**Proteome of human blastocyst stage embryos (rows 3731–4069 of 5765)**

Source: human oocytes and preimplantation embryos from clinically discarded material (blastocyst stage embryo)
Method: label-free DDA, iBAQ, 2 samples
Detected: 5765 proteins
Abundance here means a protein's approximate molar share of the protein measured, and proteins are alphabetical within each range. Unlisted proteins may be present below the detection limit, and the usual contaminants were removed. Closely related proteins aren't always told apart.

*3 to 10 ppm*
AATF, Protein AATF
ABL2, Tyrosine-protein kinase ABL2
ACADSB, Short/branched chain specific acyl-CoA dehydrogenase, mitochondrial
ACD, Adrenocortical dysplasia protein homolog
ACTN3, Alpha-actinin-3
ACTR10, Actin-related protein 10
ADAM10, Disintegrin and metalloproteinase domain-containing protein 10
ADAMTS12, A disintegrin and metalloproteinase with thrombospondin motifs 12
ADAMTS16, A disintegrin and metalloproteinase with thrombospondin motifs 16
ADCK1, AarF domain-containing protein kinase 1
ADK, Adenosine kinase
AKAP8L, A-kinase anchor protein 8-like
ALDH16A1, Aldehyde dehydrogenase family 16 member A1
ALDH2, Aldehyde dehydrogenase, mitochondrial
ALS2, Alsin
ANKRD17, Ankyrin repeat domain-containing protein 17
ANTKMT, Adenine nucleotide translocase lysine N-methyltransferase
ANTXR2, Anthrax toxin receptor 2
AP1S1, AP-1 complex subunit sigma-1A
AP5Z1, AP-5 complex subunit zeta-1
APAF1, Apoptotic protease-activating factor 1
ARHGAP11A, Rho GTPase-activating protein 11A
ARHGEF18, Rho guanine nucleotide exchange factor 18
ARHGEF9, Rho guanine nucleotide exchange factor 9
ARID1A, AT-rich interactive domain-containing protein 1A
ARNT, Aryl hydrocarbon receptor nuclear translocator
ATG16L1, Autophagy-related protein 16-1
AZI2, 5-azacytidine-induced protein 2
BABAM2, BRISC and BRCA1-A complex member 2
BAZ1B, Tyrosine-protein kinase BAZ1B
BDP1, Transcription factor TFIIIB component B'' homolog
BPHL, Serine hydrolase BPHL
BTAF1, TATA-binding protein-associated factor 172
C3orf38, Uncharacterized protein C3orf38
C6orf89, Bombesin receptor-activated protein C6orf89
CA14, Carbonic anhydrase 14
CABIN1, Calcineurin-binding protein cabin-1
CAMK1, Calcium/calmodulin-dependent protein kinase type 1
CARMIL1, F-actin-uncapping protein LRRC16A
CASKIN2, Caskin-2
CBLB, E3 ubiquitin-protein ligase CBL-B
CCDC22, Coiled-coil domain-containing protein 22
CCNH, Cyclin-H
CD164, Sialomucin core protein 24
CDC20, Cell division cycle protein 20 homolog
CDC40, Pre-mRNA-processing factor 17
CDK10, Cyclin-dependent kinase 10
CENPC, Centromere protein C
CHD8, Chromodomain-helicase-DNA-binding protein 8
CHERP, Calcium homeostasis endoplasmic reticulum protein
CHST6, Carbohydrate sulfotransferase 6
CHTOP, Chromatin target of PRMT1 protein
CKAP2, Cytoskeleton-associated protein 2
CLASP1, CLIP-associating protein 1
CMSS1, Protein CMSS1
CNOT7, CCR4-NOT transcription complex subunit 7
COMMD2, COMM domain-containing protein 2
COPG2, Coatomer subunit gamma-2
CORO1B, Coronin-1B
CPSF4, Cleavage and polyadenylation specificity factor subunit 4
CRAT, Carnitine O-acetyltransferase
CSK, Tyrosine-protein kinase CSK
CSNK1D, Casein kinase I isoform delta
CTDP1, RNA polymerase II subunit A C-terminal domain phosphatase
CWC22, Pre-mRNA-splicing factor CWC22 homolog
CWC25, Pre-mRNA-splicing factor CWC25 homolog
DAGLB, Diacylglycerol lipase-beta
DCAF7, DDB1- and CUL4-associated factor 7
DDX24, ATP-dependent RNA helicase DDX24
DECR2, Peroxisomal 2,4-dienoyl-CoA reductase [(3E)-enoyl-CoA-producing]
DEK, Protein DEK
DEPDC1B, DEP domain-containing protein 1B
DFFB, DNA fragmentation factor subunit beta
DHX37, Probable ATP-dependent RNA helicase DHX37
DIP2B, Disco-interacting protein 2 homolog B
DLGAP1, Disks large-associated protein 1
DLGAP5, Disks large-associated protein 5
DNM3, Dynamin-3
DOCK5, Dedicator of cytokinesis protein 5
DPH6, Diphthine--ammonia ligase
DPM1, Dolichol-phosphate mannosyltransferase subunit 1
DPP7, Dipeptidyl peptidase 2
DPY30, Protein dpy-30 homolog
DTL, Denticleless protein homolog
DUSP3, Dual specificity protein phosphatase 3
DYNC2H1, Cytoplasmic dynein 2 heavy chain 1
DYNC2I1, Cytoplasmic dynein 2 intermediate chain 1
EDC3, Enhancer of mRNA-decapping protein 3
EEA1, Early endosome antigen 1
EHMT2, Histone-lysine N-methyltransferase EHMT2
EIF4ENIF1, Eukaryotic translation initiation factor 4E transporter
ELP4, Elongator complex protein 4
EOGT, EGF domain-specific O-linked N-acetylglucosamine transferase
EPHA4, Ephrin type-A receptor 4
EPHB6, Ephrin type-B receptor 6
EPHX2, Bifunctional epoxide hydrolase 2
EPM2AIP1, EPM2A-interacting protein 1
EPS15L1, Epidermal growth factor receptor substrate 15-like 1
ERLIN1, Erlin-1
ERMP1, Endoplasmic reticulum metallopeptidase 1
ESF1, ESF1 homolog
ETFRF1, Electron transfer flavoprotein regulatory factor 1
EZH2, Histone-lysine N-methyltransferase EZH2
FAM118A, Protein FAM118A
FAM171A1, Protein FAM171A1
FAM8A1, Protein FAM8A1
FANCL, E3 ubiquitin-protein ligase FANCL
FASTKD1, FAST kinase domain-containing protein 1, mitochondrial
FBXO22, F-box only protein 22
FEZ2, Fasciculation and elongation protein zeta-2
FLOT1, Flotillin-1
FMNL3, Formin-like protein 3
FOXK1, Forkhead box protein K1
FSAF1, 40S small subunit processome assembly factor 1
GABPA, GA-binding protein alpha chain
GALNT13, Polypeptide N-acetylgalactosaminyltransferase 13
GINM1, Glycoprotein integral membrane protein 1
GLA, Alpha-galactosidase A
GLB1L2, Beta-galactosidase-1-like protein 2
GNPTAB, N-acetylglucosamine-1-phosphotransferase subunits alpha/beta
GPC6, Glypican-6
GTF2F1, General transcription factor IIF subunit 1
HDAC3, Histone deacetylase 3
HELB, DNA helicase B
HELZ, Probable helicase with zinc finger domain
HERC4, Probable E3 ubiquitin-protein ligase HERC4
HK1, Hexokinase-1
HMGXB3, HMG domain-containing protein 3
HRC, Sarcoplasmic reticulum histidine-rich calcium-binding protein
IGF1R, Insulin-like growth factor 1 receptor
IGSF1, Immunoglobulin superfamily member 1
IKBIP, Inhibitor of nuclear factor kappa-B kinase-interacting protein
INPP4A, Inositol polyphosphate-4-phosphatase type I A
INPP5F, Phosphatidylinositide phosphatase SAC2
IRF2BPL, Probable E3 ubiquitin-protein ligase IRF2BPL
IRS1, Insulin receptor substrate 1
ISY1, Pre-mRNA-splicing factor ISY1 homolog
IVNS1ABP, Influenza virus NS1A-binding protein
JMJD1C, Probable JmjC domain-containing histone demethylation protein 2C
KATNAL2, Katanin p60 ATPase-containing subunit A-like 2
KCTD2, BTB/POZ domain-containing protein KCTD2
KIAA0586, Protein TALPID3
KIF11, Kinesin-like protein KIF11
KIF1B, Kinesin-like protein KIF1B
KIF20A, Kinesin-like protein KIF20A
KIFC1, Kinesin-like protein KIFC1
KMT2D, Histone-lysine N-methyltransferase 2D
KNDC1, Kinase non-catalytic C-lobe domain-containing protein 1
L1RE1, LINE-1 retrotransposable element ORF1 protein
LARP1, La-related protein 1
LENG9, Leukocyte receptor cluster member 9
LIG1, DNA ligase 1
LIMK2, LIM domain kinase 2
LPCAT3, Lysophospholipid acyltransferase 5
LRRC8A, Volume-regulated anion channel subunit LRRC8A
LRRCC1, Leucine-rich repeat and coiled-coil domain-containing protein 1
LSG1, Large subunit GTPase 1 homolog
LSR, Lipolysis-stimulated lipoprotein receptor
LTN1, E3 ubiquitin-protein ligase listerin
MAML1, Mastermind-like protein 1
MAP4K4, Mitogen-activated protein kinase kinase kinase kinase 4
MAPK7, Mitogen-activated protein kinase 7
MAPK9, Mitogen-activated protein kinase 9
MCMBP, Mini-chromosome maintenance complex-binding protein
MDK, Midkine
MECR, Enoyl-[acyl-carrier-protein] reductase, mitochondrial
MED1, Mediator of RNA polymerase II transcription subunit 1
METTL14, N(6)-adenosine-methyltransferase non-catalytic subunit METTL14
MOB2, MOB kinase activator 2
MRE11, Double-strand break repair protein MRE11
MRPL17, Large ribosomal subunit protein bL17m
MRPL4, Large ribosomal subunit protein uL4m
MRPL40, Large ribosomal subunit protein mL40
MRPS30, Large ribosomal subunit protein mL65
MRPS34, Small ribosomal subunit protein mS34
MTCL1, Microtubule cross-linking factor 1
MTO1, 5-taurinomethyluridine-[tRNA] synthase subunit MTO1, mitochondrial
MTOR, Serine/threonine-protein kinase mTOR
MTPAP, Poly(A) RNA polymerase, mitochondrial
MUS81, Structure-specific endonuclease subunit MUS81
MX1, Interferon-induced GTP-binding protein Mx1
MYORG, Myogenesis-regulating glycosidase
NATD1, Protein NATD1
NCAPH, Condensin complex subunit 2
NDUFA4, Cytochrome c oxidase subunit NDUFA4
NEIL2, Endonuclease 8-like 2
NFKB2, Nuclear factor NF-kappa-B p100 subunit
NFKBIA, NF-kappa-B inhibitor alpha
NHLRC3, NHL repeat-containing protein 3
NIBAN2, Protein Niban 2
NIPBL, Nipped-B-like protein
NKRF, NF-kappa-B-repressing factor
NLGN4X, Neuroligin-4, X-linked
NME3, Nucleoside diphosphate kinase 3
NR3C1, Glucocorticoid receptor
NUP188, Nucleoporin NUP188
NVL, Nuclear valosin-containing protein-like
OCRL, Inositol polyphosphate 5-phosphatase OCRL
OSTM1, Osteopetrosis-associated transmembrane protein 1
OTULINL, Inactive ubiquitin thioesterase OTULINL
P4HA2, Prolyl 4-hydroxylase subunit alpha-2
PAN2, PAN2-PAN3 deadenylation complex catalytic subunit PAN2
PAPOLA, Poly(A) polymerase alpha
PARP12, Protein mono-ADP-ribosyltransferase PARP12
PCMTD1, Protein-L-isoaspartate O-methyltransferase domain-containing protein 1
PDE5A, cGMP-specific 3',5'-cyclic phosphodiesterase
PDIA5, Protein disulfide-isomerase A5
PEX19, Peroxisomal biogenesis factor 19
PGAM5, Serine/threonine-protein phosphatase PGAM5, mitochondrial
PHETA1, Sesquipedalian-1
PHF19, PHD finger protein 19
PI4KA, Phosphatidylinositol 4-kinase alpha
PIGK, GPI-anchor transamidase
PIMREG, Protein PIMREG
PINX1, PIN2/TERF1-interacting telomerase inhibitor 1
PKN2, Serine/threonine-protein kinase N2
PLAUR, Urokinase plasminogen activator surface receptor
PLEKHO1, Pleckstrin homology domain-containing family O member 1
PLGRKT, Plasminogen receptor (KT)
PLOD3, Multifunctional procollagen lysine hydroxylase and glycosyltransferase LH3
PLPP6, Polyisoprenoid diphosphate/phosphate phosphohydrolase PLPP6
PLTP, Phospholipid transfer protein
PNISR, Arginine/serine-rich protein PNISR
PODN, Podocan
POLR2B, DNA-directed RNA polymerase II subunit RPB2
POLR3G, DNA-directed RNA polymerase III subunit RPC7
POLRMT, DNA-directed RNA polymerase, mitochondrial
POP7, Ribonuclease P protein subunit p20
POU2F1, POU domain, class 2, transcription factor 1
PPL, Periplakin
PPP1R10, Serine/threonine-protein phosphatase 1 regulatory subunit 10
PREP, Prolyl endopeptidase
PRKAG1, 5'-AMP-activated protein kinase subunit gamma-1
PRSS8, Prostasin
PSPH, Phosphoserine phosphatase
PTCD1, Pentatricopeptide repeat-containing protein 1, mitochondrial
PTPRF, Receptor-type tyrosine-protein phosphatase F
PYCR1, Pyrroline-5-carboxylate reductase 1, mitochondrial
QSER1, Glutamine and serine-rich protein 1
QTRT2, Queuine tRNA-ribosyltransferase accessory subunit 2
RABGEF1, Rab5 GDP/GTP exchange factor
RABGGTA, Geranylgeranyl transferase type-2 subunit alpha
RABGGTB, Geranylgeranyl transferase type-2 subunit beta
RALGAPA2, Ral GTPase-activating protein subunit alpha-2
RASA2, Ras GTPase-activating protein 2
RBFOX3, RNA binding protein fox-1 homolog 3
RIN1, Ras and Rab interactor 1
RIOK3, Serine/threonine-protein kinase RIO3
RMND1, Required for meiotic nuclear division protein 1 homolog
RNF40, E3 ubiquitin-protein ligase BRE1B
ROCK2, Rho-associated protein kinase 2
RPS6KA3, Ribosomal protein S6 kinase alpha-3
RPUSD3, Mitochondrial mRNA pseudouridine synthase RPUSD3
RRM2B, Ribonucleoside-diphosphate reductase subunit M2 B
RTF2, Replication termination factor 2
RTKN, Rhotekin
RUFY1, RUN and FYVE domain-containing protein 1
S100PBP, S100P-binding protein
SALL2, Sal-like protein 2
SART3, Spliceosome associated factor 3, U4/U6 recycling protein
SEC24A, Protein transport protein Sec24A
SECISBP2, Selenocysteine insertion sequence-binding protein 2
SELENBP1, Methanethiol oxidase
SEMA6D, Semaphorin-6D
SERPINE2, Glia-derived nexin
SGPL1, Sphingosine-1-phosphate lyase 1
SH2D3A, SH2 domain-containing protein 3A
SLC26A6, Solute carrier family 26 member 6
SLC49A4, Solute carrier family 49 member 4
SLITRK4, SLIT and NTRK-like protein 4
SMARCA1, SWI/SNF-related matrix-associated actin-dependent regulator of chromatin subfamily A member 1
SMU1, WD40 repeat-containing protein SMU1
SNAPIN, SNARE-associated protein Snapin
SPART, Spartin
SPRYD7, SPRY domain-containing protein 7
SRBD1, S1 RNA-binding domain-containing protein 1
SRGAP3, SLIT-ROBO Rho GTPase-activating protein 3
SRXN1, Sulfiredoxin-1
STAT2, Signal transducer and activator of transcription 2
SURF1, Surfeit locus protein 1
SZRD1, SUZ RNA-binding domain-containing
TAF4B, Transcription initiation factor TFIID subunit 4B
TAF7, Transcription initiation factor TFIID subunit 7
TANGO6, Transport and Golgi organization protein 6 homolog
TASOR, Protein TASOR
TBC1D24, TBC1 domain family member 24
TDP2, Tyrosyl-DNA phosphodiesterase 2
TDRD3, Tudor domain-containing protein 3
TELO2, Telomere length regulation protein TEL2 homolog
TENT2, Poly(A) RNA polymerase GLD2
TET1, Methylcytosine dioxygenase TET1
THYN1, Thymocyte nuclear protein 1
TLE3, Transducin-like enhancer protein 3
TMED4, Transmembrane emp24 domain-containing protein 4
TMED8, Protein TMED8
TMEM115, Transmembrane protein 115
TMEM151B, Transmembrane protein 151B
TMEM214, Transmembrane protein 214
TNPO2, Transportin-2
TOR1AIP1, Torsin-1A-interacting protein 1
TPRG1L, Tumor protein p63-regulated gene 1-like protein
TPX2, Targeting protein for Xklp2
TRIM32, E3 ubiquitin-protein ligase TRIM32
TRIM62, E3 ubiquitin-protein ligase TRIM62
TRMT1, tRNA (guanine(26)-N(2))-dimethyltransferase
TRMT61B, tRNA (adenine(58)-N(1))-methyltransferase, mitochondrial
TRUB2, Pseudouridylate synthase TRUB2, mitochondrial
TSPAN6, Tetraspanin-6
TTC5, Tetratricopeptide repeat protein 5
TXNDC16, Thioredoxin domain-containing protein 16
TXNL4A, Thioredoxin-like protein 4A
UBE2J2, Ubiquitin-conjugating enzyme E2 J2
UBE2Z, Ubiquitin-conjugating enzyme E2 Z
UBL5, Ubiquitin-like protein 5
UBR7, Putative E3 ubiquitin-protein ligase UBR7
UBXN6, UBX domain-containing protein 6
UFSP2, Ufm1-specific protease 2
UTP23, rRNA-processing protein UTP23 homolog
VANGL1, Vang-like protein 1
VAT1L, Synaptic vesicle membrane protein VAT-1 homolog-like
VIM, Vimentin
VPS18, Vacuolar protein sorting-associated protein 18 homolog
VPS37B, Vacuolar protein sorting-associated protein 37B
VWA1, von Willebrand factor A domain-containing protein 1
WDR4, tRNA (guanine-N(7)-)-methyltransferase non-catalytic subunit WDR4
WIPF2, WAS/WASL-interacting protein family member 2
YTHDF1, YTH domain-containing family protein 1
ZBTB3, Zinc finger and BTB domain-containing protein 3
ZFP36L2, mRNA decay activator protein ZFP36L2
ZMPSTE24, CAAX prenyl protease 1 homolog
ZNF274, Neurotrophin receptor-interacting factor homolog
ZNF277, Zinc finger protein 277
ZNF292, Zinc finger protein 292
ZNF444, Zinc finger protein 444
ZNF639, Zinc finger protein 639
ZNF70, Zinc finger protein 70
ZNF768, Zinc finger protein 768
ZSCAN31, Zinc finger and SCAN domain-containing protein 31
ZZEF1, Zinc finger ZZ-type and EF-hand domain-containing protein 1